**LOC101253833 (inorganic diphosphatase) in Solanum lycopersicum**

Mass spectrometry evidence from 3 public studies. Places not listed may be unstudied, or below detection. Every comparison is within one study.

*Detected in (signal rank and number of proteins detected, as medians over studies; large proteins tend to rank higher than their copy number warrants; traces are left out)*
- leaf | #290 of 2100 (1 study)
- stamen | #830 of 2100 (1 study)

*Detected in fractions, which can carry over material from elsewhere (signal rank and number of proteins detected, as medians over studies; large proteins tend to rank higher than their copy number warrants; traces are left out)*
- phloem exudate | #160 of 1900 (1 study)